Title: Quintuple ER-phagy receptor knockout (FAM134A/B/C, TEX264, CCPG1) versus wild type in human H9-derived induced neurons at day 12 (rows 1–243 of 487)

Induced neurons derived from H9 human embryonic stem cells by NGN2 expression were collected at day 12 from wild-type cells and from a line lacking five ER-phagy receptors: FAM134A, FAM134B, FAM134C, TEX264 and CCPG1. CCPG1 differs from the others by having a lumenal domain thought to capture soluble proteins inside the ER. Removing all five is meant to reveal the bulk of receptor-mediated ER turnover during neuronal conversion.

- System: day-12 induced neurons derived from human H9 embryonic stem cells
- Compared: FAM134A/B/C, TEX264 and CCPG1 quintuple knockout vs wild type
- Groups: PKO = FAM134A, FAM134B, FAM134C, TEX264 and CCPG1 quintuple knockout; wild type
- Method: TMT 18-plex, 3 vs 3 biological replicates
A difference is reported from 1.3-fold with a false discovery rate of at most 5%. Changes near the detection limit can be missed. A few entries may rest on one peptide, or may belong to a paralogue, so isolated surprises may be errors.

Of 5974 proteins compared, 356 were higher and 131 lower in “PKO” than in “wild type”.

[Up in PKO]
NID1 (Nidogen-1): 7.3×, 3/3 agree; PRKCB (Protein kinase C beta type): 7×, 3/3 agree; LAMA1 (Laminin subunit alpha-1): 6.8×, 3/3 agree; LAMB1 (Laminin subunit beta-1): 5.6×, 3/3 agree; LAMC1 (Laminin subunit gamma-1): 5.3×, 3/3 agree; BANF1 (Barrier-to-autointegration factor): 5.2×, 3/3 agree; U2AF1 (Splicing factor U2AF 35 kDa subunit): 5×, 3/3 agree; RECK (Reversion-inducing cysteine-rich protein with Kazal motifs): 4.1×, 3/3 agree; MRPS12 (Small ribosomal subunit protein uS12m): 3.8×, 3/3 agree; UBE2G2 (Ubiquitin-conjugating enzyme E2 G2): 3.7×, 3/3 agree; MICALL2 (MICAL-like protein 2): 3.6×, 3/3 agree; FAHD1 (Oxaloacetate tautomerase FAHD1, mitochondrial): 3.2×, 3/3 agree; FN1 (Fibronectin): 3×, 3/3 agree; SPARC (SPARC): 2.8×, 3/3 agree; CNPY2 (Protein canopy homolog 2): 2.8×, 3/3 agree.
GNB1 (Guanine nucleotide-binding protein G(I)/G(S)/G(T) subunit beta-1): 2.8×, 3/3 agree; VAPA (Vesicle-associated membrane protein-associated protein A): 2.7×, 3/3 agree; NEUROD1 (Neurogenic differentiation factor 1): 2.7×, 3/3 agree; TUBA1C (Tubulin alpha-1C chain): 2.7×, 3/3 agree; ATP5F1E (ATP synthase F(1) complex subunit epsilon, mitochondrial): 2.6×, 3/3 agree; NID2 (Nidogen-2): 2.6×, 3/3 agree; HSPA2 (Heat shock-related 70 kDa protein 2): 2.5×, 3/3 agree; PCBP3 (Poly(rC)-binding protein 3): 2.4×, 3/3 agree; MRPS6 (Small ribosomal subunit protein bS6m): 2.4×, 3/3 agree; CAT (Catalase): 2.4×, 3/3 agree; C8orf82 (UPF0598 protein C8orf82): 2.3×, 3/3 agree; PGP (Glycerol-3-phosphate phosphatase): 2.3×, 3/3 agree; IFT27 (Intraflagellar transport protein 27 homolog): 2.3×, 3/3 agree; ILVBL (2-hydroxyacyl-CoA lyase 2): 2.3×, 3/3 agree; MANF (Mesencephalic astrocyte-derived neurotrophic factor): 2.3×, 3/3 agree.
LAMB2 (Laminin subunit beta-2): 2.2×, 3/3 agree; DSTN (Destrin): 2.2×, 3/3 agree; NIPSNAP2 (Protein NipSnap homolog 2): 2.2×, 3/3 agree; UCHL1 (Ubiquitin carboxyl-terminal hydrolase isozyme L1): 2.1×, 3/3 agree; VDAC2 (Non-selective voltage-gated ion channel VDAC2): 2.1×, 3/3 agree; GLO1 (Lactoylglutathione lyase): 2.1×, 3/3 agree; MTAP (S-methyl-5'-thioadenosine phosphorylase): 2.1×, 3/3 agree; MOB4 (MOB-like protein phocein): 2.1×, 3/3 agree; ETFDH (Electron transfer flavoprotein-ubiquinone oxidoreductase, mitochondrial): 2.1×, 3/3 agree; NADK2 (NAD kinase 2, mitochondrial): 2.1×, 3/3 agree; SF3B5 (Splicing factor 3B subunit 5): 2.1×, 3/3 agree; LANCL1 (Glutathione S-transferase LANCL1): 2×, 3/3 agree; ACOT8 (Acyl-coenzyme A thioesterase 8): 2×, 3/3 agree; GNB4 (Guanine nucleotide-binding protein subunit beta-4): 2×, 3/3 agree; TGM2 (Protein-glutamine gamma-glutamyltransferase 2): 2×, 3/3 agree.
MBOAT2 (Membrane-bound glycerophospholipid O-acyltransferase 2): 2×, 3/3 agree; HNRNPL (Heterogeneous nuclear ribonucleoprotein L): 2×, 3/3 agree; PTGS1 (Prostaglandin G/H synthase 1): 2×, 3/3 agree; LOXL2 (Lysyl oxidase homolog 2): 2×, 3/3 agree; UQCRC1 (Cytochrome b-c1 complex subunit 1, mitochondrial): 2×, 3/3 agree; COL1A1 (Collagen alpha-1(I) chain): 2×, 3/3 agree; RPS12 (Small ribosomal subunit protein eS12): 2×, 3/3 agree; GNB2 (Guanine nucleotide-binding protein G(I)/G(S)/G(T) subunit beta-2): 2×, 3/3 agree; NPC2 (NPC intracellular cholesterol transporter 2): 2×, 3/3 agree; LRRC59 (Leucine-rich repeat-containing protein 59): 1.9×, 3/3 agree; GATM (Glycine amidinotransferase, mitochondrial): 1.9×, 3/3 agree; CD81 (CD81 antigen): 1.9×, 3/3 agree; SEC13 (Protein SEC13 homolog): 1.9×, 3/3 agree; TMX1 (Thioredoxin-related transmembrane protein 1): 1.9×, 3/3 agree; COL4A2 (Collagen alpha-2(IV) chain): 1.9×, 3/3 agree.
TUBB2A (Tubulin beta-2A chain): 1.9×, 3/3 agree; AGPAT5 (1-acyl-sn-glycerol-3-phosphate acyltransferase epsilon): 1.9×, 3/3 agree; KPNA6 (Importin subunit alpha-7): 1.9×, 3/3 agree; SYP (Synaptophysin): 1.9×, 3/3 agree; SAFB (Scaffold attachment factor B1): 1.9×, 3/3 agree; L1TD1 (LINE-1 type transposase domain-containing protein 1): 1.9×, 3/3 agree; COL18A1 (Collagen alpha-1(XVIII) chain): 1.8×, 3/3 agree; CBX5 (Chromobox protein homolog 5): 1.8×, 3/3 agree; APIP (Methylthioribulose-1-phosphate dehydratase): 1.8×, 3/3 agree; NDUFA8 (NADH dehydrogenase [ubiquinone] 1 alpha subcomplex subunit 8): 1.8×, 3/3 agree; CSPG4 (Chondroitin sulfate proteoglycan 4): 1.8×, 3/3 agree; PRAF2 (PRA1 family protein 2): 1.8×, 3/3 agree; NARF (Nuclear prelamin A recognition factor): 1.8×, 3/3 agree; PKMYT1 (Membrane-associated tyrosine- and threonine-specific cdc2-inhibitory kinase): 1.8×, 3/3 agree; LGMN (Legumain): 1.8×, 3/3 agree.
EBNA1BP2 (Probable rRNA-processing protein EBP2): 1.8×, 3/3 agree; EXOSC8 (Exosome complex component RRP43): 1.8×, 3/3 agree; HSD17B10 (3-hydroxyacyl-CoA dehydrogenase type-2): 1.7×, 3/3 agree; AOX1 (Aldehyde oxidase): 1.7×, 3/3 agree; RANBP6 (Ran-binding protein 6): 1.7×, 3/3 agree; FAM98B (Protein FAM98B): 1.7×, 3/3 agree; AGRN (Agrin): 1.7×, 3/3 agree; NUDT3 (Diphosphoinositol polyphosphate phosphohydrolase 1): 1.7×, 3/3 agree; WFIKKN1 (WAP, Kazal, immunoglobulin, Kunitz and NTR domain-containing protein 1): 1.7×, 3/3 agree; NRBF2 (Nuclear receptor-binding factor 2): 1.7×, 3/3 agree; TSFM (Elongation factor Ts, mitochondrial): 1.7×, 3/3 agree; SLC25A5 (ADP/ATP translocase 2): 1.7×, 3/3 agree; TACC3 (Transforming acidic coiled-coil-containing protein 3): 1.7×, 3/3 agree; DNTTIP1 (Deoxynucleotidyltransferase terminal-interacting protein 1): 1.7×, 3/3 agree; ALDH1A1 (Aldehyde dehydrogenase 1A1): 1.7×, 3/3 agree.
POLR1D (RPAC2_HUMAN DNA-directed RNA polymerases I and III subunit RPAC2): 1.7×, 3/3 agree; SNU13 (NHP2-like protein 1): 1.7×, 3/3 agree; GLRX2 (Glutaredoxin-2, mitochondrial): 1.7×, 3/3 agree; TUBB1 (Tubulin beta-1 chain): 1.6×, 3/3 agree; RACK1 (Small ribosomal subunit protein RACK1): 1.6×, 3/3 agree; CENPF (Centromere protein F): 1.6×, 3/3 agree; WDR5 (WD repeat-containing protein 5): 1.6×, 3/3 agree; GFM1 (Elongation factor G, mitochondrial): 1.6×, 3/3 agree; AUH (Methylglutaconyl-CoA hydratase, mitochondrial): 1.6×, 3/3 agree; CPNE3 (Copine-3): 1.6×, 3/3 agree; EIF2S3 (Eukaryotic translation initiation factor 2 subunit 3): 1.6×, 3/3 agree; MCCC1 (Methylcrotonoyl-CoA carboxylase subunit alpha, mitochondrial): 1.6×, 3/3 agree; RPL32 (Large ribosomal subunit protein eL32): 1.6×, 3/3 agree; KIFC1 (Kinesin-like protein KIFC1): 1.6×, 3/3 agree; BHMT (Betaine--homocysteine S-methyltransferase 1): 1.6×, 3/3 agree.
CISD2 (CDGSH iron-sulfur domain-containing protein 2): 1.6×, 3/3 agree; H4C1 (Histone H4): 1.6×, 3/3 agree; MRPL53 (Large ribosomal subunit protein mL53): 1.6×, 3/3 agree; TOP2A (DNA topoisomerase 2-alpha): 1.6×, 3/3 agree; PXDN (Peroxidasin homolog): 1.6×, 3/3 agree; DCP1B (mRNA-decapping enzyme 1B): 1.6×, 3/3 agree; PON2 (Serum paraoxonase/arylesterase 2): 1.6×, 3/3 agree; PPP1CC (Serine/threonine-protein phosphatase PP1-gamma catalytic subunit): 1.6×, 3/3 agree; NCAPD3 (Condensin-2 complex subunit D3): 1.6×, 3/3 agree; UBE2C (Ubiquitin-conjugating enzyme E2 C): 1.6×, 3/3 agree; RIDA (2-iminobutanoate/2-iminopropanoate deaminase): 1.6×, 3/3 agree; PSAP (Prosaposin): 1.6×, 3/3 agree; KIAA2013 (Uncharacterized protein KIAA2013): 1.6×, 3/3 agree; LPP (Lipoma-preferred partner): 1.6×, 3/3 agree; SLIRP (SRA stem-loop-interacting RNA-binding protein, mitochondrial): 1.6×, 3/3 agree.
ZNF362 (Zinc finger protein 362): 1.6×, 3/3 agree; KIF20A (Kinesin-like protein KIF20A): 1.6×, 3/3 agree.

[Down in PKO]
NLRP2 (NACHT, LRR and PYD domains-containing protein 2): 45×, 3/3 agree; CRYZ (Quinone oxidoreductase): 21×, 3/3 agree; RETREG2 (Reticulophagy regulator 2): 4.6×, 3/3 agree; PAWR (PRKC apoptosis WT1 regulator protein): 3.5×, 3/3 agree; EIF4EBP1 (Eukaryotic translation initiation factor 4E-binding protein 1): 3×, 3/3 agree; HSPA1L (Heat shock 70 kDa protein 1-like): 2.7×, 3/3 agree; ANXA1 (Annexin A1): 2.6×, 3/3 agree; EIF4EBP2 (Eukaryotic translation initiation factor 4E-binding protein 2): 2.5×, 3/3 agree; REEP3 (Receptor expression-enhancing protein 3): 2.4×, 3/3 agree; DBI (Acyl-CoA-binding protein): 2.2×, 3/3 agree; STMN1 (Stathmin): 2.2×, 3/3 agree; JPT1 (Jupiter microtubule associated homolog 1): 2.1×, 3/3 agree; ARPP19 (cAMP-regulated phosphoprotein 19): 2×, 3/3 agree; TCEAL1 (Transcription elongation factor A protein-like 1): 2×, 3/3 agree; COX5B (Cytochrome c oxidase subunit 5B, mitochondrial): 2×, 3/3 agree; SS18 (Protein SSXT): 2×, 3/3 agree; PTMS (Parathymosin): 1.9×, 3/3 agree; PEA15 (Astrocytic phosphoprotein PEA-15): 1.9×, 3/3 agree; PEG10 (Retrotransposon-derived protein PEG10): 1.9×, 3/3 agree.
ENSA (Alpha-endosulfine): 1.9×, 3/3 agree; SSH3 (Protein phosphatase Slingshot homolog 3): 1.8×, 3/3 agree; C1orf52 (UPF0690 protein C1orf52): 1.8×, 3/3 agree; SHF (H0YLM1_HUMAN SH2 domain-containing adapter protein F): 1.8×, 3/3 agree; LAMTOR5 (Ragulator complex protein LAMTOR5): 1.8×, 3/3 agree; REEP1 (Receptor expression-enhancing protein 1): 1.7×, 3/3 agree; CALM1 (CALM_HUMAN Calmodulin): 1.7×, 3/3 agree; BASP1 (Brain acid soluble protein 1): 1.7×, 3/3 agree; LDHA (L-lactate dehydrogenase A chain): 1.7×, 3/3 agree; CLTB (Clathrin light chain B): 1.7×, 3/3 agree; MYCBP (c-Myc-binding protein): 1.7×, 3/3 agree; REEP4 (Receptor expression-enhancing protein 4): 1.7×, 3/3 agree; PTMA (Prothymosin alpha): 1.7×, 3/3 agree; MAP2K4 (Dual specificity mitogen-activated protein kinase kinase 4): 1.6×, 3/3 agree; CHM (Rab proteins geranylgeranyltransferase component A 1): 1.6×, 3/3 agree; PUS7L (Pseudouridylate synthase PUS7L): 1.6×, 3/3 agree; MTPN (Myotrophin): 1.6×, 3/3 agree; VPS11 (Vacuolar protein sorting-associated protein 11 homolog): 1.6×, 3/3 agree; POLR2M (DNA-directed RNA polymerase II subunit GRINL1A, isoforms 4/5): 1.5×, 3/3 agree.
GPRASP2 (G-protein coupled receptor-associated sorting protein 2): 1.5×, 3/3 agree; HYPK (Huntingtin-interacting protein K): 1.5×, 3/3 agree; TPPP3 (Tubulin polymerization-promoting protein family member 3): 1.5×, 3/3 agree; TMSB10 (Thymosin beta-10): 1.5×, 3/3 agree; FABP3 (Fatty acid-binding protein, heart): 1.5×, 3/3 agree; COX5A (Cytochrome c oxidase subunit 5A, mitochondrial): 1.5×, 3/3 agree; APBA1 (Amyloid-beta A4 precursor protein-binding family A member 1): 1.5×, 3/3 agree; HSPA1A (HSP71_HUMAN Heat shock 70 kDa protein 1A/1B): 1.5×, 3/3 agree; CFAP20 (Cilia- and flagella-associated protein 20): 1.5×, 3/3 agree; MTIF3 (Translation initiation factor IF-3, mitochondrial): 1.5×, 3/3 agree; RNASEL (2-5A-dependent ribonuclease): 1.5×, 3/3 agree; JPT2 (Jupiter microtubule associated homolog 2): 1.5×, 3/3 agree; COPRS (Coordinator of PRMT5 and differentiation stimulator): 1.5×, 3/3 agree; PPP3R1 (Calcineurin subunit B type 1): 1.5×, 3/3 agree; ATP5PF (ATP synthase peripheral stalk subunit F6, mitochondrial): 1.5×, 3/3 agree; GRIA3 (Glutamate receptor 3): 1.5×, 3/3 agree; GATC (Glutamyl-tRNA(Gln) amidotransferase subunit C, mitochondrial): 1.5×, 3/3 agree; TUBA8 (Tubulin alpha-8 chain): 1.4×, 3/3 agree; PALM (Paralemmin-1): 1.4×, 3/3 agree.
CRABP1 (Cellular retinoic acid-binding protein 1): 1.4×, 3/3 agree; TMEM256 (Transmembrane protein 256): 1.4×, 3/3 agree; SRI (Sorcin): 1.4×, 3/3 agree; RAB6A (Ras-related protein Rab-6A): 1.4×, 3/3 agree; SUMO3 (Small ubiquitin-related modifier 3): 1.4×, 3/3 agree; C11orf96 (Uncharacterized protein C11orf96): 1.4×, 3/3 agree; SNCA (Alpha-synuclein): 1.4×, 3/3 agree; NAP1L5 (Nucleosome assembly protein 1-like 5): 1.4×, 3/3 agree; MYL6 (Myosin light polypeptide 6): 1.4×, 3/3 agree; LANCL2 (LanC-like protein 2): 1.4×, 3/3 agree; HEXIM1 (Protein HEXIM1): 1.4×, 3/3 agree; MAP6 (Microtubule-associated protein 6): 1.4×, 3/3 agree; PLCL1 (Inactive phospholipase C-like protein 1): 1.4×, 3/3 agree; DYNLRB1 (Dynein light chain roadblock-type 1): 1.4×, 3/3 agree; PRRT1 (Proline-rich transmembrane protein 1): 1.4×, 3/3 agree; PRKG1 (cGMP-dependent protein kinase 1): 1.4×, 3/3 agree; ARHGEF10L (Rho guanine nucleotide exchange factor 10-like protein): 1.4×, 3/3 agree; RO60 (RNA-binding protein RO60): 1.4×, 3/3 agree; PRUNE2 (Protein prune homolog 2): 1.4×, 3/3 agree.
LYPLAL1 (Lysophospholipase-like protein 1): 1.4×, 3/3 agree; MINDY3 (Ubiquitin carboxyl-terminal hydrolase MINDY-3): 1.4×, 3/3 agree; IRAK4 (Interleukin-1 receptor-associated kinase 4): 1.4×, 3/3 agree; NUCKS1 (Nuclear ubiquitous casein and cyclin-dependent kinase substrate 1): 1.4×, 3/3 agree; SFMBT1 (Scm-like with four MBT domains protein 1): 1.4×, 3/3 agree; PMEL (Melanocyte protein PMEL): 1.4×, 3/3 agree; TXN (Thioredoxin): 1.4×, 3/3 agree; SCG2 (Secretogranin-2): 1.4×, 3/3 agree; DAP (Death-associated protein 1): 1.4×, 3/3 agree; DERA (Deoxyribose-phosphate aldolase): 1.4×, 3/3 agree; ISL1 (Insulin gene enhancer protein ISL-1): 1.4×, 3/3 agree; GSK3B (Glycogen synthase kinase-3 beta): 1.4×, 3/3 agree; TPD52 (Tumor protein D52): 1.4×, 3/3 agree; KBTBD6 (Kelch repeat and BTB domain-containing protein 6): 1.4×, 3/3 agree; SCG3 (Secretogranin-3): 1.4×, 3/3 agree; SMAP (Small acidic protein): 1.4×, 3/3 agree; MAPT (Microtubule-associated protein tau): 1.4×, 3/3 agree; OR1M1 (Olfactory receptor 1M1): 1.4×, 3/3 agree; GLRX5 (Glutaredoxin-related protein 5, mitochondrial): 1.4×, 3/3 agree.
CYRIA (CYFIP-related Rac1 interactor A): 1.3×, 3/3 agree; PAFAH1B1 (Platelet-activating factor acetylhydrolase IB subunit beta): 1.3×, 3/3 agree; COX6B1 (Cytochrome c oxidase subunit 6B1): 1.3×, 3/3 agree; SNX17 (Sorting nexin-17): 1.3×, 3/3 agree; REM2 (GTP-binding protein REM 2): 1.3×, 3/3 agree; HDAC8 (Histone deacetylase 8): 1.3×, 3/3 agree; HEBP2 (Heme-binding protein 2): 1.3×, 3/3 agree; DPP9 (Dipeptidyl peptidase 9): 1.3×, 3/3 agree; DBR1 (Lariat debranching enzyme): 1.3×, 3/3 agree; GNPDA1 (Glucosamine-6-phosphate deaminase 1): 1.3×, 3/3 agree; GDAP1L1 (Ganglioside-induced differentiation-associated protein 1-like 1): 1.3×, 3/3 agree; MAGED4 (Melanoma-associated antigen D4): 1.3×, 3/3 agree; CNTNAP3B (Contactin-associated protein-like 3B): 1.3×, 3/3 agree; USP40 (Ubiquitin carboxyl-terminal hydrolase 40): 1.3×, 3/3 agree; CXADR (Coxsackievirus and adenovirus receptor): 1.3×, 3/3 agree; RPLP2 (Large ribosomal subunit protein P2): 1.3×, 3/3 agree; PTGR1 (Prostaglandin reductase 1): 1.3×, 3/3 agree; PSMD12 (26S proteasome non-ATPase regulatory subunit 12): 1.3×, 3/3 agree; PFKFB3 (6-phosphofructo-2-kinase/fructose-2,6-bisphosphatase 3): 1.3×, 3/3 agree.
CRTC1 (CREB-regulated transcription coactivator 1): 1.3×, 3/3 agree; FAM219A (Protein FAM219A): 1.3×, 3/3 agree; CADPS (Calcium-dependent secretion activator 1): 1.3×, 3/3 agree; RGS10 (Regulator of G-protein signaling 10): 1.3×, 3/3 agree; NUCB1 (Nucleobindin-1): 1.3×, 3/3 agree; HABP4 (Intracellular hyaluronan-binding protein 4): 1.3×, 3/3 agree; PRPH (Peripherin): 1.3×, 3/3 agree.

Nidogen-1 and laminin chains are among the largest increases, fibronectin and SPARC are also raised, and ER proteins rise as a class; the laminins and nidogens are also Matrigel components. The very large drops in NLRP2 and CRYZ are far beyond typical ER-phagy effects and are likely properties of the serially derived knockout clone.